== Proteins co-immunoprecipitated with BAF155 (SMARCC1) from nuclear extracts of human NCI-H660 neuroendocrine prostate cancer cells ==

NCI-H660 is a human prostate cancer line with a small-cell or neuroendocrine phenotype, a form that can emerge when advanced prostate cancer escapes hormonal therapy. BAF155, encoded by SMARCC1, is a core scaffold subunit of the mammalian SWI/SNF (BAF) chromatin-remodelling complexes. Nuclear extracts were immunoprecipitated with an anti-BAF155 antibody, and the captured proteins were compared with those bound by a matched rabbit IgG isotype control to find partners of the complex in this neuroendocrine setting.

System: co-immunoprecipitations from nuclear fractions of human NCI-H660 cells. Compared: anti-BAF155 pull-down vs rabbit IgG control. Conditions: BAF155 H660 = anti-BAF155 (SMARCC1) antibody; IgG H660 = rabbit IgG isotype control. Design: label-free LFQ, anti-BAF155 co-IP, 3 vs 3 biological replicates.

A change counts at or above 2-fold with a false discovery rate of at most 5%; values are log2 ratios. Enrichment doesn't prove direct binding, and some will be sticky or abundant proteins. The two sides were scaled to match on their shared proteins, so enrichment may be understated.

Of 208 proteins compared, 93 were enriched.

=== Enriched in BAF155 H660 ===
- SMARCA4 [P51532]; +9.2, 3/3 agree, q=0.002
- SMARCC2 [Q8TAQ2]; +8.3, 3/3 agree, q=0.002
- SMARCC1 [Q92922]; +8.0, 3/3 agree, q=0.007
- PRPF8 [Q6P2Q9]; +4.7, 3/3 agree, q=0.003
- CBX5 [P45973]; +3.6, 3/3 agree, q=0.007
- RBBP7 [Q16576]; +3.3, 3/3 agree, q=0.003
- NKX2-1 [P43699]; +2.9, 3/3 agree, q=0.02
- PSIP1 [O75475]; +2.8, 3/3 agree, q=0.006
- SRRM2 [Q9UQ35]; +2.8, 3/3 agree, q=0.01
- EFTUD2 [Q15029]; +2.8, 3/3 agree, q=0.03
- RALY [Q9UKM9]; +2.7, 3/3 agree, q=0.01
- CDC5L [Q99459]; +2.6, 3/3 agree, q=0.01
- PRPF19 [Q9UMS4]; +2.2, 3/3 agree, q=0.04
- HDAC2 [Q92769]; +2.2, 3/3 agree, q=0.01
- DDX5 [P17844]; +2.2, 3/3 agree, q=0.01
- SF3B2 [Q13435]; +2.0, 3/3 agree, q=0.02
- PRKDC [P78527]; +1.8, 3/3 agree, q=0.03

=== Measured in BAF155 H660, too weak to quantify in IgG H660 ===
- ARID1A [O14497]; 3/3 replicates
- SMARCB1 [Q12824]; 3/3 replicates
- SMARCD1 [Q96GM5]; 3/3 replicates
- ARID2 [Q68CP9]; 3/3 replicates
- SMARCA2 [P51531]; 3/3 replicates
- BRD7 [Q9NPI1]; 3/3 replicates
- BICRA [Q9NZM4]; 3/3 replicates
- ARID1B [Q8NFD5]; 3/3 replicates
- BRD9 [Q9H8M2]; 3/3 replicates
- PHF10 [Q8WUB8]; 3/3 replicates
- PHF8 [Q9UPP1]; 3/3 replicates
- BCL7A [Q4VC05]; 3/3 replicates
- BRD4 [O60885]; 3/3 replicates
- BICRAL [Q6AI39]; 3/3 replicates
- SS18 [Q15532]; 3/3 replicates
- SS18L1 [O75177]; 3/3 replicates
- SNRNP200 [O75643]; 3/3 replicates
- EMSY [Q7Z589]; 3/3 replicates
- AHDC1 [Q5TGY3]; 3/3 replicates
- BCL7C [Q8WUZ0]; 3/3 replicates
- ZBTB3 [Q9H5J0]; 3/3 replicates
- DPF1 [Q92782]; 3/3 replicates
- ADNP [Q9H2P0]; 3/3 replicates
- ACTL6B [O94805]; 3/3 replicates
- SON [P18583]; 3/3 replicates
- SRP14 [P37108]; 3/3 replicates
- MTA2 [O94776]; 3/3 replicates
- BCL7B [Q9BQE9]; 3/3 replicates
- IK [Q13123]; 3/3 replicates
- PRPF6 [O94906]; 3/3 replicates
- SART1 [O43290]; 3/3 replicates
- PDS5A [Q29RF7]; 3/3 replicates
- KDM5A [P29375]; 3/3 replicates
- PHF12 [Q96QT6]; 3/3 replicates
- MFAP1 [P55081]; 3/3 replicates
- GATAD1 [Q8WUU5]; 3/3 replicates
- STAU1 [O95793]; 3/3 replicates
- SIN3B [O75182]; 3/3 replicates
- ZMYND8 [Q9ULU4]; 3/3 replicates
- THRAP3 [Q9Y2W1]; 3/3 replicates
- CCDC6 [Q16204]; 3/3 replicates
- RPS11 [P62280]; 3/3 replicates
- BCLAF1 [Q9NYF8]; 3/3 replicates
- GATAD2A [Q86YP4]; 3/3 replicates
- ZMYM4 [Q5VZL5]; 3/3 replicates
- VGF [O15240]; 3/3 replicates
- DHX15 [O43143]; 3/3 replicates
- RPS3A [P61247]; 3/3 replicates
- SF3B1 [O75533]; 3/3 replicates
- RPS8 [P62241]; 3/3 replicates
- DDX21 [Q9NR30]; 3/3 replicates
- RPL4 [P36578]; 3/3 replicates
- SMARCA5 [O60264]; 3/3 replicates
- SMARCD3 [Q6STE5]; 3/3 replicates
- SAFB2 [Q14151]; 3/3 replicates
- MYEF2 [Q9P2K5]; 3/3 replicates
- MBD2 [Q9UBB5]; 3/3 replicates
- MTA1 [Q13330]; 3/3 replicates
- SAP18 [O00422]; 3/3 replicates
- TCF20 [Q9UGU0]; 3/3 replicates
- RPL6 [Q02878]; 3/3 replicates
- TPX2 [Q9ULW0]; 3/3 replicates
- CTCF [P49711]; 3/3 replicates
- RPL17 [P18621]; 3/3 replicates
- ACIN1 [Q9UKV3]; 3/3 replicates
- U2SURP [O15042]; 3/3 replicates
- RPL29 [P47914]; 3/3 replicates
- SRP9 [P49458]; 3/3 replicates
- CHAMP1 [Q96JM3]; 3/3 replicates
- ZNF687 [Q8N1G0]; 3/3 replicates
- RPS14 [P62263]; 3/3 replicates
- RPL8 [P62917]; 3/3 replicates
- PPIG [Q13427]; 3/3 replicates
- RPL27 [P61353]; 3/3 replicates
- RPL3 [P39023]; 3/3 replicates
- RPL27A [P46776]; 3/3 replicates

The enriched proteins cover the ATPases SMARCA4 and SMARCA2 and subunits of canonical BAF (ARID1A, ARID1B, SMARCB1), PBAF (ARID2, PHF10, BRD7) and non-canonical BAF (BRD9, BICRA). NKX2-1, a lineage transcription factor associated with neuroendocrine tumours, also co-purifies with the complex. Spliceosome components such as PRPF8, EFTUD2, CDC5L and PRPF19 are frequent in nuclear pull-downs and may bind indirectly, for instance through chromatin or RNA.